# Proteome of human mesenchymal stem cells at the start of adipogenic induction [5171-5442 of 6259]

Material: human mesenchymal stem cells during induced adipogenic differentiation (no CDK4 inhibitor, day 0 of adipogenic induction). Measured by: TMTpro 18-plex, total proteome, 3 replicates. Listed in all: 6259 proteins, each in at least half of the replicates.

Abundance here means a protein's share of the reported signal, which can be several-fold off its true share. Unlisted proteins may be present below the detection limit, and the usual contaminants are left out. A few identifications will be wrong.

5171. NADH dehydrogenase [ubiquinone] 1 alpha subcomplex assembly factor 3 (NDUFAF3) [Q9BU61]; 24 ppm
5172. Butyrophilin subfamily 3 member A3 (BTN3A3) [O00478]; 24 ppm
5173. Large ribosomal subunit protein uL23m (MRPL23) [Q16540]; 24 ppm
5174. PCI domain-containing protein 2 (PCID2) [Q5JVF3]; 24 ppm
5175. Leukocyte receptor cluster member 8 (LENG8) [Q96PV6]; 24 ppm
5176. EH domain-containing protein 3 (EHD3) [Q9NZN3]; 24 ppm
5177. Vang-like protein 1 (VANGL1) [Q8TAA9]; 24 ppm
5178. Protein phosphatase Slingshot homolog 2 (SSH2) [Q76I76]; 24 ppm
5179. Inositol polyphosphate 4-phosphatase type II (INPP4B) [O15327]; 24 ppm
5180. Beta-catenin-interacting protein 1 (CTNNBIP1) [Q9NSA3]; 24 ppm
5181. Embigin (EMB) [Q6PCB8]; 24 ppm
5182. Integrator complex subunit 5 (INTS5) [Q6P9B9]; 24 ppm
5183. Histamine H1 receptor (HRH1) [P35367]; 24 ppm
5184. Dehydrogenase/reductase SDR family member 7 (DHRS7) [Q9Y394]; 24 ppm
5185. Major centromere autoantigen B (CENPB) [P07199]; 24 ppm
5186. Helicase ARIP4 (RAD54L2) [Q9Y4B4]; 24 ppm
5187. Receptor-type tyrosine-protein phosphatase kappa (PTPRK) [Q15262]; 24 ppm
5188. Ras-related protein Rab-32 (RAB32) [Q13637]; 24 ppm
5189. Zinc finger protein 532 (ZNF532) [Q9HCE3]; 24 ppm
5190. 18S rRNA (guanine-N(7))-methyltransferase (BUD23) [O43709]; 24 ppm
5191. Non-structural maintenance of chromosomes element 1 homolog (NSMCE1) [Q8WV22]; 24 ppm
5192. Forkhead box protein C2 (FOXC2) [Q99958]; 24 ppm
5193. Low-density lipoprotein receptor-related protein 1B (LRP1B) [Q9NZR2]; 24 ppm
5194. Ribonuclease P protein subunit p38 (RPP38) [P78345]; 24 ppm
5195. Histone H1.10 (H1-10) [Q92522]; 24 ppm
5196. Isoamyl acetate-hydrolyzing esterase 1 homolog (IAH1) [Q2TAA2]; 24 ppm
5197. Developmentally-regulated GTP-binding protein 1 (DRG1) [Q9Y295]; 23 ppm
5198. Cyclin-T1 (CCNT1) [O60563]; 23 ppm
5199. Heparan-alpha-glucosaminide N-acetyltransferase (HGSNAT) [Q68CP4]; 23 ppm
5200. Transcriptional repressor CTCF (CTCF) [P49711]; 23 ppm
5201. A disintegrin and metalloproteinase with thrombospondin motifs 1 (ADAMTS1) [Q9UHI8]; 23 ppm
5202. Cell cycle checkpoint protein RAD17 (RAD17) [O75943]; 23 ppm
5203. Cytochrome P450 3A4 (CYP3A4) [P08684]; 23 ppm
5204. Centlein (CNTLN) [Q9NXG0]; 23 ppm
5205. Transmembrane protein 115 (TMEM115) [Q12893]; 23 ppm
5206. Ribose-phosphate pyrophosphokinase 2 (PRPS2) [P11908]; 23 ppm
5207. Acyl-CoA:lysophosphatidylglycerol acyltransferase 1 (LPGAT1) [Q92604]; 23 ppm
5208. tRNA-specific adenosine deaminase 1 (ADAT1) [Q9BUB4]; 23 ppm
5209. Mitochondrial import inner membrane translocase subunit Tim8 A (TIMM8A) [O60220]; 23 ppm
5210. Galactocerebrosidase (GALC) [P54803]; 23 ppm
5211. Membrane cofactor protein (CD46) [P15529]; 23 ppm
5212. Phospholipid scramblase 1 (PLSCR1) [O15162]; 23 ppm
5213. CDGSH iron-sulfur domain-containing protein 1 (CISD1) [Q9NZ45]; 23 ppm
5214. Probable RNA-binding protein 23 (RBM23) [Q86U06]; 23 ppm
5215. Abscission/NoCut checkpoint regulator (ZFYVE19) [Q96K21]; 23 ppm
5216. Crk-like protein (CRKL) [P46109]; 23 ppm
5217. NAC-alpha domain-containing protein 1 (NACAD) [O15069]; 23 ppm
5218. Rho guanine nucleotide exchange factor 6 (ARHGEF6) [Q15052]; 23 ppm
5219. Proto-oncogene tyrosine-protein kinase Src (SRC) [P12931]; 23 ppm
5220. Tissue factor pathway inhibitor (TFPI) [P10646]; 23 ppm
5221. Ephrin type-A receptor 4 (EPHA4) [P54764]; 23 ppm
5222. Polycystin-2 (PKD2) [Q13563]; 23 ppm
5223. Multivesicular body subunit 12A (MVB12A) [Q96EY5]; 23 ppm
5224. DNA polymerase kappa (POLK) [Q9UBT6]; 23 ppm
5225. MARVEL domain-containing protein 1 (MARVELD1) [Q9BSK0]; 23 ppm
5226. Tyrosine-protein kinase ABL1 (ABL1) [P00519]; 23 ppm
5227. Large ribosomal subunit protein P1 (RPLP1) [P05386]; 23 ppm
5228. Protein NDRG3 (NDRG3) [Q9UGV2]; 23 ppm
5229. E3 ubiquitin-protein ligase RNF123 (RNF123) [Q5XPI4]; 23 ppm
5230. BLOC-3 complex member HPS1 (HPS1) [Q92902]; 23 ppm
5231. ADP-ribosylation factor-like protein 2 (ARL2) [P36404]; 23 ppm
5232. Ligand-dependent nuclear receptor-interacting factor 1 (LRIF1) [Q5T3J3]; 23 ppm
5233. Guanine nucleotide-binding protein subunit alpha-14 (GNA14) [O95837]; 23 ppm
5234. Phosphatidylinositol-3-phosphate phosphatase MTMR1 (MTMR1) [Q13613]; 23 ppm
5235. Ephrin-B1 (EFNB1) [P98172]; 23 ppm
5236. Growth/differentiation factor 15 (GDF15) [Q99988]; 23 ppm
5237. TANK-binding kinase 1-binding protein 1 (TBKBP1) [A7MCY6]; 23 ppm
5238. Phagosome assembly factor 1 (PHAF1) [Q9BSU1]; 23 ppm
5239. Sphingomyelin phosphodiesterase (SMPD1) [P17405]; 23 ppm
5240. Mitochondrial import inner membrane translocase subunit Tim10 B (TIMM10B) [Q9Y5J6]; 23 ppm
5241. Protein MTSS 2 (MTSS2) [Q765P7]; 22 ppm
5242. Nuclear receptor corepressor 1 (NCOR1) [O75376]; 22 ppm
5243. HEAT repeat-containing protein 5A (HEATR5A) [Q86XA9]; 22 ppm
5244. Asparagine synthetase domain-containing protein 1 (ASNSD1) [Q9NWL6]; 22 ppm
5245. Trafficking protein particle complex subunit 11 (TRAPPC11) [Q7Z392]; 22 ppm
5246. Cyclin-dependent kinase 4 inhibitor B (CDKN2B) [P42772]; 22 ppm
5247. Proteasome subunit beta type-9 (PSMB9) [P28065]; 22 ppm
5248. LYR motif-containing protein 4 (LYRM4) [Q9HD34]; 22 ppm
5249. Rho GTPase-activating protein 26 (ARHGAP26) [Q9UNA1]; 22 ppm
5250. Alpha-tocopherol transfer protein-like (TTPAL) [Q9BTX7]; 22 ppm
5251. NAD-dependent protein deacylase sirtuin-5, mitochondrial (SIRT5) [Q9NXA8]; 22 ppm
5252. TAF6-like RNA polymerase II p300/CBP-associated factor-associated factor 65 kDa subunit 6L (TAF6L) [Q9Y6J9]; 22 ppm
5253. Zinc finger FYVE domain-containing protein 26 (ZFYVE26) [Q68DK2]; 22 ppm
5254. Cyclic GMP-AMP phosphodiesterase SMPDL3A (SMPDL3A) [Q92484]; 22 ppm
5255. Sodium/hydrogen exchanger 6 (SLC9A6) [Q92581]; 22 ppm
5256. E3 ubiquitin-protein ligase AMFR (AMFR) [Q9UKV5]; 22 ppm
5257. RNA N(6)-adenosine-methyltransferase METTL16 (METTL16) [Q86W50]; 22 ppm
5258. NEDD8-conjugating enzyme UBE2F (UBE2F) [Q969M7]; 22 ppm
5259. REST corepressor 3 (RCOR3) [Q9P2K3]; 22 ppm
5260. Galactose mutarotase (GALM) [Q96C23]; 22 ppm
5261. Lysosomal acid glucosylceramidase (GBA1) [P04062]; 22 ppm
5262. Baculoviral IAP repeat-containing protein 2 (BIRC2) [Q13490]; 22 ppm
5263. TSC22 domain family protein 1 (TSC22D1) [Q15714]; 22 ppm
5264. Transcription factor Jun (JUN) [P05412]; 22 ppm
5265. F-box-like/WD repeat-containing protein TBL1X (TBL1X) [O60907]; 22 ppm
5266. E3 ubiquitin-protein ligase KCMF1 (KCMF1) [Q9P0J7]; 22 ppm
5267. N6-Methyl-AMP deaminase (MAPDA) [Q6DHV7]; 22 ppm
5268. Membrane-bound acylglycerophosphatidylinositol O-acyltransferase MBOAT7 (MBOAT7) [Q96N66]; 22 ppm
5269. Semaphorin-3A (SEMA3A) [Q14563]; 22 ppm
5270. tRNA N(3)-cytidine methyltransferase METTL2B (METTL2B) [Q6P1Q9]; 22 ppm
5271. Rho guanine nucleotide exchange factor 10-like protein (ARHGEF10L) [Q9HCE6]; 22 ppm
5272. Ubiquinol-cytochrome c reductase complex assembly factor 2 (UQCC2) [Q9BRT2]; 22 ppm
5273. Glutamate-rich WD repeat-containing protein 1 (GRWD1) [Q9BQ67]; 22 ppm
5274. Roquin-2 (RC3H2) [Q9HBD1]; 22 ppm
5275. Protein phosphatase 1F (PPM1F) [P49593]; 22 ppm
5276. Armadillo repeat-containing X-linked protein 2 (ARMCX2) [Q7L311]; 22 ppm
5277. Purine nucleoside phosphorylase LACC1 (LACC1) [Q8IV20]; 22 ppm
5278. Activating transcription factor 7-interacting protein 1 (ATF7IP) [Q6VMQ6]; 22 ppm
5279. Dual serine/threonine and tyrosine protein kinase (DSTYK) [Q6XUX3]; 22 ppm
5280. E3 ubiquitin-protein ligase PDZRN3 (PDZRN3) [Q9UPQ7]; 22 ppm
5281. Disintegrin and metalloproteinase domain-containing protein 12 (ADAM12) [O43184]; 22 ppm
5282. Ankyrin repeat and SAM domain-containing protein 3 (ANKS3) [Q6ZW76]; 22 ppm
5283. 7-methylguanosine phosphate-specific 5'-nucleotidase (NT5C3B) [Q969T7]; 22 ppm
5284. TSC22 domain family protein 3 (TSC22D3) [Q99576]; 22 ppm
5285. Granule associated Rac and RHOG effector protein 1 (GARRE1) [O15063]; 22 ppm
5286. FHF complex subunit HOOK-interacting protein 1B (FHIP1B) [Q8N612]; 22 ppm
5287. Disco-interacting protein 2 homolog A (DIP2A) [Q14689]; 22 ppm
5288. Nuclear factor interleukin-3-regulated protein (NFIL3) [Q16649]; 22 ppm
5289. Nuclear factor 1 B-type (NFIB) [O00712]; 22 ppm
5290. Zinc finger protein 771 (ZNF771) [Q7L3S4]; 22 ppm
5291. Epiplakin (EPPK1) [P58107]; 22 ppm
5292. RING finger protein 214 (RNF214) [Q8ND24]; 22 ppm
5293. CREB-regulated transcription coactivator 2 (CRTC2) [Q53ET0]; 22 ppm
5294. Formylglycine-generating enzyme (SUMF1) [Q8NBK3]; 22 ppm
5295. MAP/microtubule affinity-regulating kinase 3 (MARK3) [P27448]; 22 ppm
5296. Ras-related protein Rab-8B (RAB8B) [Q92930]; 22 ppm
5297. GTPase NRas (NRAS) [P01111]; 22 ppm
5298. ETS-related transcription factor Elf-2 (ELF2) [Q15723]; 22 ppm
5299. F-actin-uncapping protein LRRC16A (CARMIL1) [Q5VZK9]; 21 ppm
5300. Protocadherin-18 (PCDH18) [Q9HCL0]; 21 ppm
5301. Proton-coupled zinc antiporter SLC30A9, mitochondrial (SLC30A9) [Q6PML9]; 21 ppm
5302. MRG/MORF4L-binding protein (MRGBP) [Q9NV56]; 21 ppm
5303. Tetratricopeptide repeat protein 38 (TTC38) [Q5R3I4]; 21 ppm
5304. Fucose-1-phosphate guanylyltransferase (FPGT) [O14772]; 21 ppm
5305. Leucine-rich repeats and immunoglobulin-like domains protein 2 (LRIG2) [O94898]; 21 ppm
5306. A-kinase anchor protein 10, mitochondrial (AKAP10) [O43572]; 21 ppm
5307. GTP-binding protein 8 (GTPBP8) [Q8N3Z3]; 21 ppm
5308. Mitochondrial import inner membrane translocase subunit Tim17-A (TIMM17A) [Q99595]; 21 ppm
5309. Terminal nucleotidyltransferase 4B (TENT4B) [Q8NDF8]; 21 ppm
5310. Muskelin (MKLN1) [Q9UL63]; 21 ppm
5311. 2-amino-3-ketobutyrate coenzyme A ligase, mitochondrial (GCAT) [O75600]; 21 ppm
5312. Huntingtin-interacting protein 1-related protein (HIP1R) [O75146]; 21 ppm
5313. SOSS complex subunit B1 (NABP2) [Q9BQ15]; 21 ppm
5314. HMG domain-containing protein 3 (HMGXB3) [Q12766]; 21 ppm
5315. Dolichol-phosphate mannosyltransferase subunit 3 (DPM3) [Q9P2X0]; 21 ppm
5316. Dynein light chain Tctex-type 1 (DYNLT1) [P63172]; 21 ppm
5317. Protein Hook homolog 2 (HOOK2) [Q96ED9]; 21 ppm
5318. Transmembrane protein 131-like (TMEM131L) [A2VDJ0]; 21 ppm
5319. SWI/SNF-related matrix-associated actin-dependent regulator of chromatin subfamily D member 3 (SMARCD3) [Q6STE5]; 21 ppm
5320. DNA excision repair protein ERCC-6-like (ERCC6L) [Q2NKX8]; 21 ppm
5321. Transcriptional repressor NF-X1 (NFX1) [Q12986]; 21 ppm
5322. Mitochondrial nucleoid-associated protein 1 (MTNAP1) [Q9BSJ5]; 21 ppm
5323. Alsin (ALS2) [Q96Q42]; 21 ppm
5324. Dystrophin (DMD) [P11532]; 21 ppm
5325. 3-hydroxy-3-methylglutaryl-coenzyme A reductase (HMGCR) [P04035]; 21 ppm
5326. Alpha-1,6-mannosyl-glycoprotein 2-beta-N-acetylglucosaminyltransferase (MGAT2) [Q10469]; 21 ppm
5327. Endoplasmic reticulum membrane protein complex subunit 7 (EMC7) [Q9NPA0]; 21 ppm
5328. BTB/POZ domain-containing protein KCTD21 (KCTD21) [Q4G0X4]; 21 ppm
5329. Poly [ADP-ribose] polymerase tankyrase-1 (TNKS) [O95271]; 21 ppm
5330. Hematopoietic lineage cell-specific protein (HCLS1) [P14317]; 21 ppm
5331. Tyrosine-protein kinase Fyn (FYN) [P06241]; 21 ppm
5332. Methylglutaconyl-CoA hydratase, mitochondrial (AUH) [Q13825]; 21 ppm
5333. Receptor-type tyrosine-protein phosphatase alpha (PTPRA) [P18433]; 21 ppm
5334. Inactive glycosyltransferase 25 family member 3 (CERCAM) [Q5T4B2]; 21 ppm
5335. Endoplasmic reticulum-Golgi intermediate compartment protein 3 (ERGIC3) [Q9Y282]; 21 ppm
5336. Proton-coupled zinc antiporter SLC30A1 (SLC30A1) [Q9Y6M5]; 21 ppm
5337. Cell surface glycoprotein MUC18 (MCAM) [P43121]; 21 ppm
5338. Type 1 phosphatidylinositol 4,5-bisphosphate 4-phosphatase (PIP4P1) [Q86T03]; 21 ppm
5339. Plexin-A4 (PLXNA4) [Q9HCM2]; 21 ppm
5340. Dynein light chain roadblock-type 2 (DYNLRB2) [Q8TF09]; 21 ppm
5341. Multiple epidermal growth factor-like domains protein 8 (MEGF8) [Q7Z7M0]; 21 ppm
5342. Tudor domain-containing protein 3 (TDRD3) [Q9H7E2]; 21 ppm
5343. Coatomer subunit zeta-1 (COPZ1) [P61923]; 21 ppm
5344. Pleckstrin homology domain-containing family G member 2 (PLEKHG2) [Q9H7P9]; 21 ppm
5345. BBSome complex member BBS4 (BBS4) [Q96RK4]; 21 ppm
5346. G patch domain-containing protein 2 (GPATCH2) [Q9NW75]; 21 ppm
5347. NADH dehydrogenase [ubiquinone] 1 beta subcomplex subunit 4 (NDUFB4) [O95168]; 21 ppm
5348. Ribonuclease H2 subunit B (RNASEH2B) [Q5TBB1]; 21 ppm
5349. POU domain, class 3, transcription factor 3 (POU3F3) [P20264]; 21 ppm
5350. ATP-dependent RNA helicase DDX19B (DDX19B) [Q9UMR2]; 21 ppm
5351. Breast cancer metastasis-suppressor 1-like protein (BRMS1L) [Q5PSV4]; 21 ppm
5352. Histone-lysine N-methyltransferase SETD7 (SETD7) [Q8WTS6]; 21 ppm
5353. Transcription elongation factor SPT4 (SUPT4H1) [P63272]; 20 ppm
5354. Glutaredoxin-1 (GLRX) [P35754]; 20 ppm
5355. Rab11 family-interacting protein 1 (RAB11FIP1) [Q6WKZ4]; 20 ppm
5356. Bifunctional 3'-5' exonuclease/ATP-dependent helicase WRN (WRN) [Q14191]; 20 ppm
5357. Acidic fibroblast growth factor intracellular-binding protein (FIBP) [O43427]; 20 ppm
5358. DNA-directed RNA polymerase III subunit RPC8 (POLR3H) [Q9Y535]; 20 ppm
5359. HIRA-interacting protein 3 (HIRIP3) [Q9BW71]; 20 ppm
5360. Ribosomal protein S6 kinase alpha-2 (RPS6KA2) [Q15349]; 20 ppm
5361. SR-related and CTD-associated factor 4 (SCAF4) [O95104]; 20 ppm
5362. Multiple myeloma tumor-associated protein 2 (MMTAG2) [Q9BU76]; 20 ppm
5363. Periodic tryptophan protein 1 homolog (PWP1) [Q13610]; 20 ppm
5364. Receptor-type tyrosine-protein phosphatase F (PTPRF) [P10586]; 20 ppm
5365. ER membrane protein complex subunit 3 (EMC3) [Q9P0I2]; 20 ppm
5366. Putative ubiquitin-conjugating enzyme E2 N-like (UBE2NL) [Q5JXB2]; 20 ppm
5367. Succinyl-CoA:glutarate CoA-transferase (SUGCT) [Q9HAC7]; 20 ppm
5368. Phospholipid phosphatase 3 (PLPP3) [O14495]; 20 ppm
5369. Protein kinase C and casein kinase substrate in neurons protein 3 (PACSIN3) [Q9UKS6]; 20 ppm
5370. Serine protease 23 (PRSS23) [O95084]; 20 ppm
5371. Serine/threonine-protein kinase tousled-like 2 (TLK2) [Q86UE8]; 20 ppm
5372. RCC1-like G exchanging factor-like protein (RCC1L) [Q96I51]; 20 ppm
5373. Lysine-specific demethylase 4B (KDM4B) [O94953]; 20 ppm
5374. DNA polymerase alpha catalytic subunit (POLA1) [P09884]; 20 ppm
5375. La-related protein 1B (LARP1B) [Q659C4]; 20 ppm
5376. NF-kappa-B inhibitor-like protein 1 (NFKBIL1) [Q9UBC1]; 20 ppm
5377. Survival motor neuron protein (SMN1) [Q16637]; 20 ppm
5378. Protein NipSnap homolog 2 (NIPSNAP2) [O75323]; 20 ppm
5379. PAN2-PAN3 deadenylation complex subunit PAN3 (PAN3) [Q58A45]; 20 ppm
5380. G1/S-specific cyclin-D3 (CCND3) [P30281]; 20 ppm
5381. Protein CLEC16A (CLEC16A) [Q2KHT3]; 20 ppm
5382. Phosphomevalonate kinase (PMVK) [Q15126]; 20 ppm
5383. Protein tweety homolog 3 (TTYH3) [Q9C0H2]; 20 ppm
5384. Protein PAXX (PAXX) [Q9BUH6]; 20 ppm
5385. tRNA-splicing endonuclease subunit Sen54 (TSEN54) [Q7Z6J9]; 20 ppm
5386. Angiomotin-like protein 2 (AMOTL2) [Q9Y2J4]; 20 ppm
5387. Stromal interaction molecule 2 (STIM2) [Q9P246]; 20 ppm
5388. Inositol-tetrakisphosphate 1-kinase (ITPK1) [Q13572]; 20 ppm
5389. Dihydroorotate dehydrogenase (quinone), mitochondrial (DHODH) [Q02127]; 20 ppm
5390. Methylenetetrahydrofolate reductase (NADPH) (MTHFR) [P42898]; 20 ppm
5391. Disheveled-associated activator of morphogenesis 1 (DAAM1) [Q9Y4D1]; 20 ppm
5392. Transmembrane protein 209 (TMEM209) [Q96SK2]; 20 ppm
5393. Enhancer of polycomb homolog 1 (EPC1) [Q9H2F5]; 20 ppm
5394. Sodium/myo-inositol cotransporter (SLC5A3) [P53794]; 20 ppm
5395. Sorting nexin-24 (SNX24) [Q9Y343]; 20 ppm
5396. Carboxypeptidase Q (CPQ) [Q9Y646]; 20 ppm
5397. Transcription factor BTF3 homolog 4 (BTF3L4) [Q96K17]; 20 ppm
5398. Cleavage and polyadenylation specificity factor subunit 4 (CPSF4) [O95639]; 20 ppm
5399. Testican-1 (SPOCK1) [Q08629]; 20 ppm
5400. Ubiquitin carboxyl-terminal hydrolase 22 (USP22) [Q9UPT9]; 20 ppm
5401. Actin, aortic smooth muscle (ACTA2) [P62736]; 20 ppm
5402. Zinc finger protein 593 (ZNF593) [O00488]; 20 ppm
5403. Histone deacetylase complex subunit SAP130 (SAP130) [Q9H0E3]; 20 ppm
5404. Homeobox protein cut-like 1 (CUX1) [P39880]; 20 ppm
5405. U3 small nucleolar RNA-interacting protein 2 (RRP9) [O43818]; 20 ppm
5406. COMM domain-containing protein 7 (COMMD7) [Q86VX2]; 20 ppm
5407. Afadin- and alpha-actinin-binding protein (SSX2IP) [Q9Y2D8]; 20 ppm
5408. Muscleblind-like protein 1 (MBNL1) [Q9NR56]; 20 ppm
5409. tRNA (guanosine(18)-2'-O)-methyltransferase TARBP1 (TARBP1) [Q13395]; 20 ppm
5410. Transcription initiation factor TFIID subunit 4 (TAF4) [O00268]; 20 ppm
5411. Akirin-2 (AKIRIN2) [Q53H80]; 20 ppm
5412. Threonine synthase-like 1 (THNSL1) [Q8IYQ7]; 20 ppm
5413. DENN domain-containing protein 10 (DENND10) [Q8TCE6]; 20 ppm
5414. Ena/VASP-like protein (EVL) [Q9UI08]; 20 ppm
5415. Heparan sulfate 2-O-sulfotransferase 1 (HS2ST1) [Q7LGA3]; 20 ppm
5416. Prolyl 3-hydroxylase OGFOD1 (OGFOD1) [Q8N543]; 20 ppm
5417. General transcription factor IIH subunit 3 (GTF2H3) [Q13889]; 19 ppm
5418. Protein preY, mitochondrial (PYURF) [Q96I23]; 19 ppm
5419. Protein HTATIP2 (HTATIP2) [Q9BUP3]; 19 ppm
5420. Sorting nexin-4 (SNX4) [O95219]; 19 ppm
5421. Calcium/calmodulin-dependent protein kinase type II subunit gamma (CAMK2G) [Q13555]; 19 ppm
5422. Protein farnesyltransferase subunit beta (FNTB) [P49356]; 19 ppm
5423. Short/branched chain specific acyl-CoA dehydrogenase, mitochondrial (ACADSB) [P45954]; 19 ppm
5424. Insulin receptor substrate 2 (IRS2) [Q9Y4H2]; 19 ppm
5425. Testis-specific Y-encoded-like protein 2 (TSPYL2) [Q9H2G4]; 19 ppm
5426. PDZ domain-containing protein GIPC1 (GIPC1) [O14908]; 19 ppm
5427. Regulator of G-protein signaling 17 (RGS17) [Q9UGC6]; 19 ppm
5428. Peptidyl-prolyl cis-trans isomerase NIMA-interacting 4 (PIN4) [Q9Y237]; 19 ppm
5429. Chondroitin sulfate synthase 2 (CHPF) [Q8IZ52]; 19 ppm
5430. Tissue factor (F3) [P13726]; 19 ppm
5431. Derlin-1 (DERL1) [Q9BUN8]; 19 ppm
5432. Centrosomal protein of 120 kDa (CEP120) [Q8N960]; 19 ppm
5433. Long-chain fatty acid transport protein 3 (SLC27A3) [Q5K4L6]; 19 ppm
5434. Splicing factor C9orf78 (C9orf78) [Q9NZ63]; 19 ppm
5435. Metallothionein-1A (MT1A) [P04731]; 19 ppm
5436. 28S rRNA (cytosine-C(5))-methyltransferase (NSUN5) [Q96P11]; 19 ppm
5437. Integrator complex subunit 12 (INTS12) [Q96CB8]; 19 ppm
5438. Ras association domain-containing protein 8 (RASSF8) [Q8NHQ8]; 19 ppm
5439. Telomerase Cajal body protein 1 (WRAP53) [Q9BUR4]; 19 ppm
5440. Zinc finger SWIM domain-containing protein 8 (ZSWIM8) [A7E2V4]; 19 ppm
5441. GRB10-interacting GYF protein 1 (GIGYF1) [O75420]; 19 ppm
5442. C2 domain-containing protein 3 (C2CD3) [Q4AC94]; 19 ppm